== Proteome of human hematopoietic stem cell-derived cultures at day 7 of ex vivo culture (1 to 216 of 3470) ==

Human hematopoietic stem cells were grown ex vivo under erythroid culture conditions. They served as a primary-cell reference for an immortalized erythroid progenitor line that enucleates poorly. By day 7 the culture is made up largely of progenitors and early erythroid cells and no longer of stem cells.

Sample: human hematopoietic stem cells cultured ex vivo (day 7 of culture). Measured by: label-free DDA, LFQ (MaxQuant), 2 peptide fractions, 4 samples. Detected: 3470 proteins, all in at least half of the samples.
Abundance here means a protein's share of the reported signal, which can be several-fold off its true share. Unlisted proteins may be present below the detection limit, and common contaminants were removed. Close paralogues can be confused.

Histone H2AX (H2AX) [P16104]: 2.8%; Actin, cytoplasmic 1 (ACTB) [P60709]: 1.9%; Elongation factor 1-alpha 1 (EEF1A1/EEF1A1P5) [P68104]: 1.6%; Histone H3.3 (H3-3A) [P84243]: 1.2%; Tubulin alpha-1C chain (TUBA1C) [Q9BQE3]: 1.1%; Histone H4 (H4C1) [P62805]: 1%; Heat shock protein HSP 90-beta (HSP90AB1) [P08238]: 0.96%; Heterogeneous nuclear ribonucleoprotein A0 (HNRNPA0) [Q13151]: 0.94%; Cofilin-1 (CFL1) [P23528]: 0.91%; Heterogeneous nuclear ribonucleoproteins A2/B1 (HNRNPA2B1) [P22626]: 0.88%; Glyceraldehyde-3-phosphate dehydrogenase (GAPDH) [P04406]: 0.85%; Heat shock cognate 71 kDa protein (HSPA8) [P11142]: 0.82%; Heat shock protein HSP 90-alpha (HSP90AA1) [P07900]: 0.79%; Nucleophosmin (NPM1) [P06748]: 0.76%; Small ribosomal subunit protein uS2 (RPSA/RPSA2) [P08865]: 0.66%; Fructose-bisphosphate aldolase A (ALDOA) [P04075]: 0.63%; Tubulin beta chain (TUBB) [P07437]: 0.6%; Nucleolin (NCL) [H7BY16]: 0.59%; 60 kDa heat shock protein, mitochondrial (HSPD1) [P10809]: 0.55%; Eukaryotic translation initiation factor 5A-1 (EIF5A/EIF5AL1) [P63241]: 0.53%.
Large ribosomal subunit protein uL4 (RPL4) [P36578]: 0.52%; Histone H1.5 (H1-5) [P16401]: 0.52%; Transgelin-2 (TAGLN2) [P37802]: 0.51%; Ubiquitin-ribosomal protein eS31 fusion protein (RPS27A/UBC) [P62979]: 0.46%; Large ribosomal subunit protein eL19 (RPL19) [P84098]: 0.46%; Histone H1.4 (H1-4) [P10412]: 0.45%; Triosephosphate isomerase (TPI1) [P60174]: 0.44%; Heterogeneous nuclear ribonucleoprotein D0 (HNRNPD) [Q14103]: 0.4%; Stress-70 protein, mitochondrial (HSPA9) [P38646]: 0.39%; Large ribosomal subunit protein eL8 (RPL7A) [P62424]: 0.38%; Elongation factor 2 (EEF2) [P13639]: 0.38%; Transferrin receptor protein 1 (TFRC) [P02786]: 0.37%; GTP-binding nuclear protein Ran (RAN) [P62826]: 0.37%; Small ribosomal subunit protein eS4, X isoform (RPS4X) [P62701]: 0.35%; 14-3-3 protein epsilon (YWHAE) [P62258]: 0.35%; L-lactate dehydrogenase B chain (LDHB) [P07195]: 0.35%; L-lactate dehydrogenase A chain (LDHA) [P00338]: 0.35%; Large ribosomal subunit protein uL13 (RPL13A) [P40429]: 0.34%; Annexin A2 (ANXA2/ANXA2P2) [P07355]: 0.34%; Heterogeneous nuclear ribonucleoprotein A1 (HNRNPA1/HNRNPA1L2/HNRNPA1L3) [P09651]: 0.33%.
Large ribosomal subunit protein eL32 (RPL32) [P62910]: 0.32%; Alpha-enolase (ENO1) [P06733]: 0.31%; ATP synthase F(1) complex subunit beta, mitochondrial (ATP5F1B) [P06576]: 0.31%; Small ribosomal subunit protein eS28 (RPS28) [P62857]: 0.31%; Transaldolase (TALDO1) [P37837]: 0.31%; Large ribosomal subunit protein uL3 (RPL3) [P39023]: 0.3%; Signal recognition particle subunit SRP72 (SRP72) [O76094]: 0.3%; Small ribosomal subunit protein eS25 (RPS25) [P62851]: 0.3%; Small ribosomal subunit protein uS5 (RPS2) [P15880]: 0.3%; Small ribosomal subunit protein uS13 (RPS18) [P62269]: 0.28%; Small ribosomal subunit protein eS8 (RPS8) [P62241]: 0.28%; Small ribosomal subunit protein eS19 (RPS19) [P39019]: 0.28%; Ubiquitin-like FUBI-ribosomal protein eS30 fusion protein (FAU) [P62861]: 0.27%; Large ribosomal subunit protein eL29 (RPL29) [P47914]: 0.27%; Large ribosomal subunit protein uL23 (RPL23A) [P62750]: 0.27%; Carbonic anhydrase 1 (CA1) [P00915]: 0.27%; Heterogeneous nuclear ribonucleoprotein C (HNRNPC) [B4DY08]: 0.27%; Phosphatidylethanolamine-binding protein 1 (PEBP1) [P30086]: 0.27%; Small ribosomal subunit protein uS9 (RPS16) [P62249]: 0.27%; Eukaryotic initiation factor 4A-I (EIF4A1) [P60842]: 0.26%.
Y-box-binding protein 1 (YBX1) [P67809]: 0.26%; Poly(rC)-binding protein 1 (PCBP1) [Q15365]: 0.26%; Heterogeneous nuclear ribonucleoprotein U (HNRNPU) [Q00839]: 0.26%; Small ribosomal subunit protein uS17 (RPS11) [P62280]: 0.26%; Elongation factor 1-gamma (EEF1G) [P26641]: 0.26%; Large ribosomal subunit protein eL13 (RPL13) [P26373]: 0.26%; Prelamin-A/C (LMNA) [P02545]: 0.26%; Large ribosomal subunit protein eL6 (RPL6) [Q02878]: 0.26%; Large ribosomal subunit protein eL28 (RPL28) [P46779]: 0.26%; RNA polymerase II subunit A C-terminal domain phosphatase (CTDP1) [Q9Y5B0]: 0.25%; Large ribosomal subunit protein uL30 (RPL7) [P18124]: 0.25%; Large ribosomal subunit protein uL2 (RPL8) [P62917]: 0.24%; Transcription factor BTF3 (BTF3) [P20290]: 0.24%; Mitochondrial inner membrane m-AAA protease component paraplegin (SPG7) [Q9UQ90]: 0.24%; Small ribosomal subunit protein eS1 (RPS3A) [P61247]: 0.23%; Large ribosomal subunit protein uL24 (RPL26) [P61254]: 0.23%; Profilin-1 (PFN1) [P07737]: 0.23%; Alpha-mannosidase 2C1 (MAN2C1) [Q9NTJ4]: 0.23%; Bone marrow proteoglycan (PRG2) [P13727]: 0.22%; Small ribosomal subunit protein uS4 (RPS9) [P46781]: 0.22%.
ATP synthase F(1) complex subunit alpha, mitochondrial (ATP5F1A) [P25705]: 0.22%; Large ribosomal subunit protein uL10 (RPLP0/RPLP0P6) [P05388]: 0.22%; High mobility group protein HMG-I/HMG-Y (HMGA1) [P17096]: 0.22%; Large ribosomal subunit protein uL5 (RPL11) [P62913]: 0.22%; Small ribosomal subunit protein uS3 (RPS3) [P23396]: 0.21%; Endoplasmin (HSP90B1) [P14625]: 0.21%; Heterogeneous nuclear ribonucleoprotein M (HNRNPM) [P52272]: 0.21%; 14-3-3 protein zeta/delta (YWHAZ) [P63104]: 0.21%; Large ribosomal subunit protein eL31 (RPL31) [P62899]: 0.21%; Small ribosomal subunit protein RACK1 (RACK1) [P63244]: 0.21%; Large ribosomal subunit protein eL15 (RPL15) [P61313]: 0.21%; Large ribosomal subunit protein eL22 (RPL22) [P35268]: 0.21%; Caspase-8 (CASP8) [Q14790]: 0.21%; Large ribosomal subunit protein uL15 (RPL27A) [P46776]: 0.2%; Large ribosomal subunit protein uL14 (RPL23) [P62829]: 0.2%; Small ribosomal subunit protein eS6 (RPS6) [P62753]: 0.2%; Serine/arginine-rich splicing factor 6 (SRSF6) [Q13247]: 0.2%; Small ribosomal subunit protein eS26 (RPS26/RPS26P11) [P62854]: 0.19%; T-complex protein 1 subunit theta (CCT8) [P50990]: 0.19%; Small ribosomal subunit protein eS7 (RPS7) [P62081]: 0.19%.
Peptidyl-prolyl cis-trans isomerase A (PPIA) [P62937]: 0.19%; Large ribosomal subunit protein eL34 (RPL34) [P49207]: 0.19%; DNA polymerase alpha catalytic subunit (POLA1) [P09884]: 0.19%; T-complex protein 1 subunit beta (CCT2) [P78371]: 0.18%; Large ribosomal subunit protein eL36 (RPL36) [Q9Y3U8]: 0.18%; Histone H1.2 (H1-2) [P16403]: 0.18%; Small ribosomal subunit protein eS27 (RPS27) [P42677]: 0.18%; Serine/arginine-rich splicing factor 3 (SRSF3) [P84103]: 0.18%; Large ribosomal subunit protein eL33 (RPL35A) [P18077]: 0.18%; 6-phosphogluconate dehydrogenase, decarboxylating (PGD) [P52209]: 0.18%; Heterogeneous nuclear ribonucleoprotein A/B (HNRNPAB) [Q99729]: 0.18%; Large ribosomal subunit protein eL18 (RPL18) [Q07020]: 0.18%; Small nuclear ribonucleoprotein Sm D2 (SNRPD2) [P62316]: 0.18%; Small ribosomal subunit protein uS11 (RPS14) [P62263]: 0.18%; Large ribosomal subunit protein eL21 (RPL21) [P46778]: 0.17%; Transketolase (TKT) [P29401]: 0.17%; Small ribosomal subunit protein uS10 (RPS20) [P60866]: 0.17%; Polypyrimidine tract-binding protein 1 (PTBP1) [A0A0U1RRM4]: 0.17%; WD repeat-containing protein 11 (WDR11) [Q9BZH6]: 0.17%; Large ribosomal subunit protein uL11 (RPL12) [P30050]: 0.17%.
Stress-induced-phosphoprotein 1 (STIP1) [P31948]: 0.17%; Large ribosomal subunit protein uL29 (RPL35) [P42766]: 0.17%; Large ribosomal subunit protein eL42 (RPL36A) [P83881]: 0.17%; Splicing factor, proline- and glutamine-rich (SFPQ) [P23246]: 0.16%; Heterogeneous nuclear ribonucleoprotein D-like (HNRNPDL) [O14979]: 0.16%; Protein disulfide-isomerase A3 (PDIA3) [P30101]: 0.16%; Tubulin beta-8 chain (TUBB8) [Q3ZCM7]: 0.16%; Galectin-10 (CLC) [Q05315]: 0.16%; Tubulin-specific chaperone A (TBCA) [O75347]: 0.16%; Heterogeneous nuclear ribonucleoprotein L (HNRNPL) [P14866]: 0.15%; Heterogeneous nuclear ribonucleoprotein H (HNRNPH1) [P31943]: 0.15%; Large ribosomal subunit protein eL20 (RPL18A) [Q02543]: 0.15%; Hsc70-interacting protein (ST13/ST13P5/ST13P4) [P50502]: 0.15%; Large ribosomal subunit protein uL1 (RPL10A) [P62906]: 0.15%; Endoplasmic reticulum chaperone BiP (HSPA5) [P11021]: 0.15%; Moesin (MSN) [P26038]: 0.15%; Ran-specific GTPase-activating protein (RANBP1) [P43487]: 0.15%; Phosphoglycerate kinase 1 (PGK1) [P00558]: 0.15%; Small ribosomal subunit protein uS7 (RPS5) [P46782]: 0.15%; Myosin-9 (MYH9) [P35579]: 0.15%.
26S proteasome regulatory subunit 7 (PSMC2) [P35998]: 0.15%; Large ribosomal subunit protein eL27 (RPL27) [P61353]: 0.15%; Heterogeneous nuclear ribonucleoprotein A3 (HNRNPA3) [P51991]: 0.15%; Carbonic anhydrase 2 (CA2) [P00918]: 0.15%; Large ribosomal subunit protein uL16 (RPL10) [P27635]: 0.14%; Transcription intermediary factor 1-beta (TRIM28) [Q13263]: 0.14%; Large ribosomal subunit protein eL30 (RPL30) [P62888]: 0.14%; Small ribosomal subunit protein uS8 (RPS15A) [P62244]: 0.14%; TATA-binding protein-associated factor 2N (TAF15) [Q92804]: 0.14%; Glutathione S-transferase omega-1 (GSTO1) [P78417]: 0.14%; Large ribosomal subunit protein uL22 (RPL17) [P18621]: 0.14%; Large ribosomal subunit protein eL24 (RPL24) [P83731]: 0.14%; Peroxiredoxin-6 (PRDX6) [P30041]: 0.14%; ADP/ATP translocase 3 (SLC25A6) [P12236]: 0.14%; T-complex protein 1 subunit delta (CCT4) [P50991]: 0.13%; Poly(rC)-binding protein 2 (PCBP2) [Q15366]: 0.13%; Small ribosomal subunit protein uS15 (RPS13) [P62277]: 0.13%; T-complex protein 1 subunit gamma (CCT3) [P49368]: 0.13%; Probable ATP-dependent RNA helicase DDX5 (DDX5) [P17844]: 0.13%; SERPINE1 mRNA-binding protein 1 (SERBP1) [Q8NC51]: 0.13%.
T-complex protein 1 subunit eta (CCT7) [Q99832]: 0.13%; 14-3-3 protein gamma (YWHAG) [P61981]: 0.13%; Peptidyl-prolyl cis-trans isomerase FKBP5 (FKBP5) [Q13451]: 0.13%; Catalase (CAT) [P04040]: 0.13%; Proliferation-associated protein 2G4 (PA2G4) [Q9UQ80]: 0.13%; Serine/arginine-rich splicing factor 2 (SRSF2) [Q01130]: 0.12%; Large ribosomal subunit protein uL6 (RPL9) [P32969]: 0.12%; Nucleoside diphosphate kinase B (NME2) [P22392]: 0.12%; Coiled-coil domain-containing protein 6 (CCDC6) [Q16204]: 0.12%; Rab GDP dissociation inhibitor beta (GDI2) [P50395]: 0.12%; Alpha-actinin-4 (ACTN4) [O43707]: 0.12%; Catenin alpha-1 (CTNNA1) [P35221]: 0.12%; Bifunctional phosphoribosylaminoimidazole carboxylase/phosphoribosylaminoimidazole succinocarboxamide synthetase (PAICS) [P22234]: 0.12%; Actin-related protein 2 (ACTR2) [P61160]: 0.12%; Kinesin-like protein KIF21A (KIF21A) [Q7Z4S6]: 0.12%; T-complex protein 1 subunit epsilon (CCT5) [P48643]: 0.12%; Serine/arginine-rich splicing factor 7 (SRSF7) [Q16629]: 0.12%; Heterogeneous nuclear ribonucleoprotein F (HNRNPF) [P52597]: 0.12%; Aspartate aminotransferase, mitochondrial (GOT2) [P00505]: 0.12%; Eukaryotic translation initiation factor 4B (EIF4B) [P23588]: 0.12%.
Small ribosomal subunit protein uS19 (RPS15) [P62841]: 0.12%; Histone H2A.V (H2AZ2/H2AZ1) [Q71UI9]: 0.12%; Protein S100-A4 (S100A4) [P26447]: 0.11%; Proliferating cell nuclear antigen (PCNA) [P12004]: 0.11%; X-ray repair cross-complementing protein 5 (XRCC5) [P13010]: 0.11%; Lupus La protein (SSB) [P05455]: 0.11%; Eukaryotic translation initiation factor 4H (EIF4H) [Q15056]: 0.11%; Large ribosomal subunit protein uL18 (RPL5) [P46777]: 0.11%; Nuclear migration protein nudC (NUDC) [Q9Y266]: 0.11%; Flavin reductase (NADPH) (BLVRB) [P30043]: 0.11%; Tubulin alpha-4A chain (TUBA4A) [P68366]: 0.11%; Filamin-A (FLNA) [P21333]: 0.11%; Latexin (LXN) [Q9BS40]: 0.11%; Plastin-2 (LCP1) [P13796]: 0.11%; Ubiquitin-like protein 5 (UBL5) [Q9BZL1]: 0.11%; 10 kDa heat shock protein, mitochondrial (HSPE1) [P61604]: 0.1%; Trifunctional purine biosynthetic protein adenosine-3 (GART) [P22102]: 0.1%; Nucleolar and coiled-body phosphoprotein 1 (NOLC1) [Q14978]: 0.1%; High mobility group protein B1 (HMGB1/HMGB1P1) [P09429]: 0.1%; Caprin-1 (CAPRIN1) [Q14444]: 0.1%.
Translation machinery-associated protein 7 (TMA7) [Q9Y2S6]: 0.1%; 14-3-3 protein beta/alpha (YWHAB) [P31946]: 0.099%; Plectin (PLEC) [Q15149]: 0.098%; T-complex protein 1 subunit zeta (CCT6A) [P40227]: 0.097%; Malate dehydrogenase, mitochondrial (MDH2) [P40926]: 0.096%; Transitional endoplasmic reticulum ATPase (VCP) [P55072]: 0.096%; Large ribosomal subunit protein eL43 (RPL37A) [P61513]: 0.096%; Small ribosomal subunit protein eS17 (RPS17) [P08708]: 0.095%; Small ribosomal subunit protein eS12 (RPS12) [P25398]: 0.095%; Chloride intracellular channel protein 1 (CLIC1) [O00299]: 0.095%; Ribonuclease inhibitor (RNH1) [P13489]: 0.095%; 14-3-3 protein theta (YWHAQ) [P27348]: 0.094%; RNA-binding protein FUS (FUS) [P35637]: 0.093%; RNA-binding motif protein, X chromosome (RBMX) [P38159]: 0.092%; Ubiquitin-conjugating enzyme E2 variant 1 (UBE2V1) [Q13404]: 0.09%; Lamin-B1 (LMNB1) [P20700]: 0.09%.

Histones, actin, translation factors, chaperones and ribosomal proteins lead the list. The transferrin receptor (TFRC), which erythroid cells use to take up iron, ranks among the most abundant proteins.